PATJ (InaD-like protein) in Homo sapiens

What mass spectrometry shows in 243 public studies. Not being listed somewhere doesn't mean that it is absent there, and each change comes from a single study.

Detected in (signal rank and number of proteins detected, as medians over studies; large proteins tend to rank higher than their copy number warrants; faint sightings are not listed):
cultured breast cell line — rank 730 of 6900 (1 study)
HEK293 Flp-In cells — rank 1000 of 8400 (1 study)
renal proximal tubular epithelial cells — rank 1000 of 7500 (1 study)
SNU-C5 cells (Homo sapiens with Escherichia coli) — rank 1100 of 9100 (1 study)
renal proximal tubular epithelial cells (Homo sapiens with BK polyomavirus) — rank 1100 of 7500 (1 study)
SNU-C5 cells — rank 1100 of 8000 (1 study)
alveolar type 2 epithelial cells — rank 690 of 2600 (1 study)
urothelial cells (Homo sapiens with BK polyomavirus) — rank 1200 of 7500 (1 study)
KYSE-270 cells — rank 1400 of 8300 (1 study)
urothelial cells — rank 1300 of 7500 (1 study)
kidney tubulointerstitium — rank 1300 of 6800 (1 study)
Panc 10.05 cells — rank 1200 of 5500 (1 study)
ABC-1 cells — rank 1000 of 3300 (1 study)
SW620 cells — rank 1500 of 6800 (3 studies, 1500 to 4600)
SU.86.86 cells — rank 1700 of 7900 (1 study)
SCaBER cells — rank 1500 of 5400 (1 study)
kidney tubules — rank 1400 of 5000 (1 study)
hCMEC/D3 cells — rank 1200 of 3200 (1 study)
NCI-H1568 cells — rank 1800 of 7200 (1 study)
patient-derived tumoroids — rank 1900 of 6600 (1 study)
BT-20 cells — rank 2200 of 8100 (1 study)
LNCaP AI cells — rank 2000 of 6700 (1 study)
MCF7 and T47D cells — rank 2100 of 7400 (1 study)
low-grade serous ovarian carcinoma cell lines — rank 1800 of 5500 (1 study)
kidney cortex — rank 1700 of 4600 (2 studies, 1600 to 1800)
metastatic pancreatic ductal adenocarcinoma tumor — rank 2100 of 7000 (1 study)
SKOV3-IP1 cells — rank 2200 of 6300 (1 study)
luminal progenitor cells — rank 2100 of 5800 (1 study)
liver — rank 2200 of 6600 (4 studies, 490 to 4700)
OVSAHO cells — rank 1900 of 5000 (1 study)
A431 cells — rank 2500 of 8000 (2 studies, 2000 to 3000)
GP2d cells — rank 2200 of 6200 (1 study)
A549 cells (Homo sapiens with Influenza A virus) — rank 2400 of 7100 (2 studies, 1500 to 3300)
ovarian carcinoma — rank 1900 of 4400 (1 study)
A549-ACE2 cells — rank 2300 of 6300 (1 study)
A549-ACE2 cells (Homo sapiens with Severe acute respiratory syndrome coronavirus 2) — rank 2300 of 6300 (1 study)
MFM223 and MDA-MB-231 cells — rank 2400 of 6900 (1 study)
Calu-3 cells (Homo sapiens with Severe acute respiratory syndrome coronavirus 2) — rank 2500 of 7400 (3 studies, 1200 to 2800)
CaOV3 cells — rank 2100 of 5000 (1 study)
SW1463 cells — rank 2800 of 8600 (1 study)
KM12L4a cells — rank 2200 of 5600 (1 study)
bronchial epithelial cells (Homo sapiens with Severe acute respiratory syndrome coronavirus 2) — rank 2200 of 5400 (1 study)
SK-OV-3 cells — rank 2100 of 4900 (2 studies, 2000 to 2200)
Calu-3 cells — rank 2600 of 7400 (2 studies, 2400 to 2800)
IGROV1 cells — rank 2200 of 5200 (1 study)
SW1710 cells — rank 1500 of 2500 (1 study)
OECM-1 cells — rank 2500 of 6700 (1 study)
ovarian clear cell carcinoma cells — rank 2400 of 6100 (1 study)
LS180 cells — rank 3200 of 11000 (1 study)
KURAMOCHI cells — rank 2200 of 5100 (1 study)
KM12 cells — rank 2300 of 5500 (2 studies, 1500 to 3100)
MDA-MB-468 cells — rank 2500 of 6200 (4 studies, 2100 to 3600)
SCC13 cells — rank 2100 of 4400 (1 study)
DLD-1 cells — rank 2600 of 6600 (5 studies, 1700 to 5100)
COR-L24 cells — rank 3000 of 8500 (1 study)
N/TERT-1 keratinocytes — rank 2700 of 6900 (1 study)
EBC-1 cells — rank 2400 of 5000 (2 studies, 1300 to 3500)
MDA-MB-231 cells — rank 2600 of 6200 (8 studies, middle half 1700 to 4600)
ES-2 cells — rank 2400 of 4800 (1 study)
bronchial epithelial cells (Homo sapiens with Severe acute respiratory syndrome-related coronavirus) — rank 2500 of 5400 (1 study)
NIH:OVCAR-3 cells — rank 2400 of 4900 (1 study)
JSQ-3 cells — rank 2000 of 3300 (1 study)
H441 cells — rank 3000 of 7600 (3 studies, 1900 to 4200)
kidney tubular epithelial cells — rank 3300 of 9200 (1 study)
LS1034 cells — rank 3100 of 7900 (1 study)
mammary xenograft tumor (Homo sapiens with Mus musculus) — rank 3100 of 8100 (1 study)
colorectal cancer organoids — rank 2700 of 6200 (3 studies, 2000 to 3900)
gastric cancer cell lines — rank 3000 of 7500 (1 study)
Ishikawa cells — rank 2600 of 5400 (2 studies, 2400 to 2700)
NCI-H2030 cells — rank 3100 of 7900 (1 study)
RPE1 cells — rank 1900 of 3000 (1 study)
A2780 cells — rank 2500 of 4900 (1 study)
SK-BR-3 cells — rank 2700 of 5700 (2 studies, 2600 to 2700)
MCF7 cells — rank 3100 of 7200 (13 studies, middle half 2500 to 4300)
epidermis of skin equivalent — rank 2200 of 3700 (1 study)
organotypic epidermis — rank 3000 of 6700 (1 study)
Caco-2 cells (Homo sapiens with Severe acute respiratory syndrome coronavirus 2) — rank 2900 of 6300 (2 studies, 2500 to 3300)
bronchial epithelial cells — rank 2700 of 5500 (1 study)
SW1990 cells — rank 3100 of 7000 (1 study)
A-498 cells — rank 3200 of 7400 (1 study)
TT cells — rank 3400 of 8100 (1 study)
Caco-2 cells — rank 3200 of 6800 (3 studies, 1200 to 3300)
induced hepatocytes — rank 2900 of 5900 (1 study)
NCI-H1975 cells — rank 3400 of 7900 (1 study)
HPAC cells — rank 3000 of 6100 (1 study)
BT-549 cells — rank 3300 of 7500 (1 study)
low-grade serous ovarian cancer cells — rank 2300 of 3400 (1 study)
JHOC-5 cells — rank 3200 of 6900 (2 studies, 2200 to 4300)
skin organoid epidermis — rank 3300 of 7100 (1 study)
HAP1 cells — rank 3600 of 8500 (3 studies, 2800 to 4700)
lung — rank 3900 of 9800 (2 studies, 2200 to 5700)
PANC-1 cells — rank 3300 of 6800 (2 studies, 3200 to 3400)
esophagus — rank 3100 of 6000 (1 study)
intestinal epithelial cell monolayers — rank 3000 of 5500 (1 study)
kidney — rank 2700 of 4500 (3 studies, 2100 to 2700)
Hs 578T cells — rank 3000 of 5500 (1 study)
LNCaP cells — rank 3200 of 6400 (4 studies, 2800 to 4500)
trophectoderm-like cells — rank 3700 of 8600 (1 study)
SW480 cells — rank 3500 of 7400 (6 studies, 1200 to 4700)
proximal tubular epithelial cells — rank 3200 of 6400 (1 study)
MCF10A cells — rank 3300 of 6800 (4 studies, 2300 to 5800)
HaCaT cells — rank 3700 of 8400 (3 studies, 3200 to 5800)
hippocampus — rank 2700 of 4200 (1 study)
GAMG cells — rank 3500 of 7000 (2 studies, 2700 to 4200)
EGI-1 cells — rank 3200 of 5800 (1 study)
enteroids — rank 3300 of 6300 (1 study)
embryoid bodies — rank 4200 of 9500 (1 study)
T47D cells — rank 3300 of 5700 (4 studies, 2600 to 3800)
OCI-Ly1 cells — rank 3900 of 7900 (1 study)
BT-474 cells — rank 3400 of 5800 (4 studies, 2800 to 5200)
PEO1 cells — rank 3500 of 6300 (1 study)
keratinocytes — rank 3000 of 4600 (2 studies, 2700 to 3400)
VCaP cells — rank 3600 of 6300 (2 studies, 3500 to 3700)
iPSC-derived retinal pigment epithelium — rank 4000 of 7600 (1 study)
HCCLM3 cells — rank 3500 of 5800 (1 study)
HepG2 cells — rank 3800 of 6500 (2 studies, 2000 to 5500)
HCT116 cells — rank 3800 of 6700 (13 studies, middle half 3700 to 4300)
HaCaT cells (Homo sapiens with Human alphaherpesvirus 1) — rank 3600 of 5800 (1 study)
NCI-H292 cells — rank 3600 of 6000 (1 study)
PNT1A cells — rank 3400 of 5300 (1 study)
A549 cells (Homo sapiens with Human adenovirus C serotype 5) — rank 3600 of 5600 (1 study)
colon goblet cells — rank 3900 of 6800 (1 study)
U2OS cells — rank 4300 of 8000 (5 studies, 2800 to 6100)
KM12SM cells — rank 4000 of 6700 (1 study)
HEK293T cells — rank 4300 of 7700 (10 studies, middle half 3500 to 5000)
A549 cells — rank 4200 of 7400 (7 studies, 1900 to 4900)
OE33 cells — rank 3600 of 5500 (1 study)
left ventricle — rank 3800 of 6100 (2 studies, 3400 to 4300)
tumor — rank 3900 of 6200 (1 study)
A549 cells (Homo sapiens with Influenza B virus) — rank 3600 of 5300 (1 study)
intestinal organoid monolayers (Homo sapiens with microbial community) — rank 3900 of 6300 (1 study)
KM12C cells — rank 4100 of 6800 (1 study)
cancer cell lines — rank 4000 of 6600 (1 study)
prostate cancer organoids — rank 4200 of 7100 (1 study)
colon organoids — rank 3700 of 5400 (2 studies, 2200 to 5100)
RKO cells — rank 4200 of 7000 (1 study)
SUM159PT cells — rank 3800 of 5600 (1 study)
PC-3 cells — rank 4400 of 7500 (3 studies, 4100 to 4600)
OVCAR-3 cells — rank 4800 of 8700 (2 studies, 3700 to 5900)
NCI-H660 cells — rank 5000 of 9500 (1 study)
RCC4 cells — rank 4100 of 6300 (1 study)
HEK293 cells — rank 4400 of 7100 (7 studies, 2700 to 5800)
MIA PaCa-2 cells — rank 4400 of 7400 (2 studies, 3300 to 5600)
hESC-derived organoids — rank 4400 of 7200 (1 study)
ARPE-19 cells — rank 4200 of 6600 (2 studies, 2900 to 5600)
SK-MEL-28 cells — rank 5400 of 11000 (1 study)
Huh7 cells — rank 5400 of 11000 (1 study)
Hep3B2.1-7 cells — rank 4200 of 6600 (1 study)
1321N1 cells — rank 5500 of 11000 (1 study)
induced pluripotent stem cells — rank 4500 of 7100 (3 studies, 4300 to 4800)
liver spheroids — rank 4100 of 5900 (1 study)
prostate cancer cells — rank 5000 of 8400 (2 studies, 4300 to 5700)
pancreatic cancer cells — rank 4600 of 7000 (2 studies, 3700 to 5400)
OV81.2 cells — rank 4800 of 7200 (1 study)
transplanted colon organoids — rank 4700 of 6700 (1 study)
colorectal tumor — rank 5700 of 10000 (1 study)
Flp-In 293 cells — rank 5000 of 7700 (1 study)
lymphoma cell lines — rank 5500 of 9100 (1 study)
HT-29 cells — rank 5500 of 9100 (3 studies, 2400 to 6300)
foreskin fibroblasts — rank 5600 of 9000 (1 study)
RC-K8 cells — rank 5200 of 7800 (1 study)
embryonic stem cells — rank 5800 of 9000 (1 study)
iPSC-derived macrophages — rank 5900 of 9100 (1 study)
T-REx-293 cells — rank 6000 of 8900 (1 study)
head and neck squamous cell carcinoma tumor — rank 6200 of 9200 (1 study)
iPSC-derived cardiomyocytes — rank 7200 of 11000 (1 study)

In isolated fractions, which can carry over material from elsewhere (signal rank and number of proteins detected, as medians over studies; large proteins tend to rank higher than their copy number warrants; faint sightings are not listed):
amniotic fluid, extracellular vesicles — rank 450 of 3400 (1 study)
urine, extracellular vesicles — rank 360 of 1500 (1 study)
seminal plasma, extracellular vesicles — rank 460 of 2200 (1 study)
MCF10A cells, extracellular vesicles — rank 500 of 2100 (1 study)
PC-3 cells, membranes — rank 890 of 4600 (1 study)
nasal epithelial cells, mucus — rank 970 of 4000 (1 study)
bronchial epithelial cells, mucus — rank 1000 of 4000 (1 study)
MDA-MB-231 cells, membranes — rank 1200 of 4300 (1 study)
A549 cells, early endosomes (Homo sapiens with Influenza A virus) — rank 1900 of 7400 (1 study)

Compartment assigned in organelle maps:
plasma membrane — HEK293 cells
cytosol — A549 cells

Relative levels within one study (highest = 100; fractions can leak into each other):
endometrium cancer cell lines 100, esophagus cancer cell lines 64, ovary cancer cell lines 50, prostate cancer cell lines 50, down to thyroid cancer cells 8
HT-29 cells 100, RKO cells 41, induced pluripotent stem cells 32
CCRF-SB cells 100, COG-LL-356h cells 62, NALM-6 cells 57, 697 cells 23, down to REH cells 2
KYSE-270 cells 100, SU.86.86 cells 74, COR-L24 cells 29, TT cells 21
CAL-33 cells 100, HEK293T cells 34, Jurkat cells 30, SK-N-AS cells 21
HCT116 cells 100, HEK293T cells 80, RPE1 cells 65, U2OS cells 41
A431 cells 100, MCF7 cells 94, NCI-H2030 cells 46, NCI-H1975 cells 39, down to SK-MEL-147 cells 10
Panc 10.05 cells 100, HPAC cells 24, SW1990 cells 23, MIA PaCa-2 cells 18, down to AsPC-1 cells 3

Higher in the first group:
long-term zinc treatment vs untreated [human 22Rv1 prostate cancer cells]: 3.1-fold (n=3)
SARS-CoV-2 infection vs mock, both vehicle-treated [primary normal human bronchial epithelial cells (NHBE) grown in culture]: 1.5-fold (n=6)
doxycycline-induced EWSR1-FLI1 knockdown vs untreated [human CHLA-10 Ewing sarcoma cells with doxycycline-inducible EWSR1-FLI1 shRNA]: 2.2-fold (n=3)
embryoid body differentiation vs undifferentiated stem cells [embryoid bodies differentiated from human HS980 embryonic stem cells vs human HS980 embryonic stem cells]: 1.5-fold (n=3)
BRG1 knockout after 8 months vs early time point [human HCT116 colorectal cancer cells]: 1.5-fold (n=2)
Inflachromene (5 days) vs untreated [proliferative early-passage human IMR90 lung fibroblasts]: quantified only in Inflachromene (n=3)
induced hepatocytes vs iPSCs, both control [induced hepatocytes differentiated from human iPSCs in culture vs human induced pluripotent stem cells]: 2.1-fold (n=5)
Ngn2-induced neurons (18 days) vs hiPSCs [human hiPSC-derived Ngn2-induced neurons vs human hiPSCs]: 3.2-fold (n=2)
day 17 of differentiation vs day 0 [human induced pluripotent stem cells differentiated into keratinocytes in culture]: 2.4-fold (n=5)
day 4 of differentiation vs day 0 iPSCs [human Ff-I01 iPSCs differentiated into hepatocyte-like cells in 2D culture]: 1.6-fold (n=2)
day 7 of differentiation vs day 0 iPSCs [human Ff-I01 iPSCs differentiated into hepatocyte-like cells in 2D culture]: 2.1-fold (n=3)
day 9 of differentiation vs day 0 iPSCs [human Ff-I01 iPSCs differentiated into hepatocyte-like cells in 2D culture]: 2.3-fold (n=3)
day 11 of differentiation vs day 0 iPSCs [human Ff-I01 iPSCs differentiated into hepatocyte-like cells in 2D culture]: 1.9-fold (n=3); this study has 3 more such comparisons
10 nM R1881 vs ethanol vehicle [human LNCaP cells grown in charcoal-stripped serum medium]: 1.7-fold (n=3)
JPH203 plus MK-2206 vs JPH203 alone [human MIA PaCa-2 pancreatic cancer cells]: 2.7-fold (n=3)
RMC-7977 (168 h) vs DMSO [human PANC-1 pancreatic cancer cells]: 2.6-fold (n=3)
5 uM brequinar (7 days) vs DMSO [human PaTu-8902 pancreatic cancer cells]: 1.3-fold (n=3)
long-term zinc treatment vs untreated [human PC-3 prostate cancer cells]: 17-fold (n=3)
ZNF217 knockout vs wild type [human RC-K8 lymphoma cell clones]: 1.5-fold (n=4)
doxycycline-induced EWSR1-FLI1 knockdown vs untreated [human RD-ES Ewing sarcoma cells with doxycycline-inducible EWSR1-FLI1 shRNA]: 2.1-fold (n=3)
palbociclib alone (enlarged) vs palbociclib plus Torin1 for 6 days [human RPE1 cells arrested in G1 with palbociclib]: 1.5-fold (n=3)
enlarged cells vs contact-inhibited cells, both in palbociclib for 6 days [human RPE1 cells arrested in G1 with palbociclib]: 1.9-fold (n=3)
2% DMSO vs N2B27 medium without DMSO [human naive pluripotent stem cells differentiated in 2D culture toward trophectoderm]: 1.8-fold
DON vs untreated [human U1 promonocytic cells latently infected with HIV-1]: 1.9-fold (n=3)
DON plus prostratin vs untreated [human U1 promonocytic cells latently infected with HIV-1]: 3.8-fold (n=3)
CKD stage 3 vs healthy controls [urine of adult people]: 28-fold (n=6)

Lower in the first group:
22Rv1 prostate cancer cells vs benign RWPE-1 cells, both in MEM [human 22Rv1 prostate cancer cells vs human RWPE-1 benign prostate epithelial cells]: 2.4-fold (n=3)
3D culture vs 2D culture [human C3A hepatocellular carcinoma cells]: 1.9-fold (n=3)
doxycycline-induced EWSR1-ERG knockdown vs untreated [human CHLA-25 Ewing sarcoma cells with doxycycline-inducible EWSR1-ERG shRNA]: 2.9-fold (n=3)
5 µM FRB44 vs untreated [patient-derived GNS166 glioma stem cells cultured as adherent neural stem cell cultures]: 2.1-fold (n=4)
gefitinib-resistant HCC827/GR vs parental HCC827 [human HCC827 lung adenocarcinoma cells]: 1.7-fold (n=3)
COX6B1 knockout vs wild type [human HEK293 cells]: 1.6-fold (n=3)
chronic heat stress 39 °C for 1 day vs 37 °C, wild type [human HEK293T cells]: 1.8-fold (n=3)
day 7 of neuronal induction vs undifferentiated iPSCs [human iPSC-derived cells carrying doxycycline-inducible NGN2, cultured feeder-free]: quantified only in iPSC (n=3)
day 14 of neuronal induction vs undifferentiated iPSCs [human iPSC-derived cells carrying doxycycline-inducible NGN2, cultured feeder-free]: quantified only in iPSC (n=3)
day 60 vs day 5 of maturation, wild type [human iPSC-derived cardiomyocytes]: quantified only in WT day 5 (n=3)
passage 0 vs day 17 of differentiation [human induced pluripotent stem cells differentiated into keratinocytes in culture]: 1.5-fold (n=5)
day 3 of neuronal differentiation vs undifferentiated iPSCs [human KOLF2.1J iPSCs differentiated into neurons in culture]: 140-fold (n=5)
lung tumor vs normal tumor-adjacent tissue [lung tissue of non-small cell lung cancer patients]: 2.2-fold (n=25)
large cell neuroendocrine carcinoma vs adenocarcinoma [early-stage non-small cell lung cancer tumours]: 1.3-fold (n=10)
palbociclib (7 days) vs DMSO, in serum-containing medium [human MDA-MB-231 breast cancer cells]: 1.7-fold (n=2)
palbociclib (7 days) vs DMSO, serum-free medium for the last 24 h [human MDA-MB-231 breast cancer cells]: 1.7-fold (n=3)
KSFM vs MEM culture medium in RWPE-1 cells [human RWPE-1 benign prostate epithelial cells]: 1.7-fold (n=3)
500 nM decitabine vs untreated [human SKOV3-IP1 ovarian cancer cells]: 1.8-fold (n=3)

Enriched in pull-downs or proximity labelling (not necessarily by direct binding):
miniTurbo-NEDD4-1 proximity labeling vs miniTurbo alone [streptavidin pull-downs of biotinylated proteins from human T-REx Flp-In HEK293 cells expressing Flag-miniTurbo]: 16-fold (n=2)
YAP1 pull-down vs GFP alone pull-down [Strep-Tactin pull-downs of SH-tagged bait proteins from tetracycline-induced human T-REx HEK293 Flp-In cells]: quantified only in YAP1 untreated (n=3)
APEX2-CFTR WT pull-down vs non-transfected cells [streptavidin pull-downs of biotinylated proteins from human HEK293 cells]: quantified only in APEX2-CFTR WT (n=3)
YAP1 antibody IP in parental cells vs YAP1 antibody IP in YAP1 knockout cells [endogenous immunopurifications from human HEK293A cells]: 1600-fold (n=3)
miniTurbo-CSNK1G1 (30 min biotin) vs miniTurbo-V5 alone (60 min biotin) [streptavidin pull-downs from human HEK293T cells]: quantified only in CK1γ1 bait (n=3)
BirA-YAP pull-down vs BirA empty [streptavidin BioID pull-downs from human LX-2 hepatic stellate cells]: quantified only in BirA-YAP (n=3)
BirA-TAZ pull-down vs BirA empty [streptavidin BioID pull-downs from human LX-2 hepatic stellate cells]: quantified only in BirA-TAZ (n=3)

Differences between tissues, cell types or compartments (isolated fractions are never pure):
milk fat globule membrane fraction vs intact milk fat globules [washed milk fat globules from human breast milk]: 2.7-fold higher (n=12)
HT-29 cells vs iPSCs [Homo sapiens]: 3.1-fold higher (n=3)

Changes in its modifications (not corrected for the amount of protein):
S1372 phosphorylation (Q8NI35): 10% serum (10 min) vs untreated [human HaCaT cells]: 10-fold higher (n=4)
S1661 phosphorylation (Q8NI35): MRTX1257 (72 h) vs DMSO [human NCI-H358 lung cancer cells]: 1.7-fold higher (n=4)
S459 phosphorylation (Q8NI35): MRTX1257 (72 h) vs DMSO [human NCI-H358 lung cancer cells]: 1.3-fold higher (n=4)
S522 phosphorylation (Q8NI35): cisplatin for 24 h vs untreated, V5-CT45 cells [human OVCAR5 ovarian cancer cells]: 2-fold lower (n=4)
S522 phosphorylation (Q8NI35): DYRK1B-SFB overexpression (doxycycline, 36 h) vs DYRK1B control line [human RPE1 epithelial cells]: 2.1-fold higher (n=2)
S645 phosphorylation (Q8NI35): erdafitinib-resistant vs parental [human JMSU1 bladder cancer cells]: 2.8-fold lower (n=3)
S960 phosphorylation (Q8NI35): 10% serum (10 min) vs untreated [human DLD-1 cells]: 11-fold higher (n=4)
S960 phosphorylation (Q8NI35): 10% serum (10 min) vs untreated [human HaCaT cells]: 5-fold higher (n=4)
S978 phosphorylation (Q8NI35): 10% serum (10 min) vs untreated [human DLD-1 cells]: 3.1-fold higher (n=4)
T335 phosphorylation (Q8NI35): MRTX1257 (72 h) vs DMSO [human NCI-H358 lung cancer cells]: 1.9-fold higher (n=4)
T335 phosphorylation (Q8NI35): cisplatin for 24 h vs untreated, V5 control cells [human OVCAR5 ovarian cancer cells]: quantified only in V5 untreated (n=4)
T335 phosphorylation (Q8NI35): cisplatin for 24 h vs untreated, V5-CT45 cells [human OVCAR5 ovarian cancer cells]: quantified only in CT45 untreated (n=4)
T858 phosphorylation (Q8NI35): 10% serum (10 min) vs untreated [human BT-474 cells]: 7-fold higher (n=4)
T858 phosphorylation (Q8NI35): 10% serum (10 min) vs untreated [human DLD-1 cells]: 11-fold higher (n=4)
T858 phosphorylation (Q8NI35): LB-100 (4 µM, 12 h) vs untreated [human SW-480 colorectal adenocarcinoma cells]: 1.7-fold higher (n=4)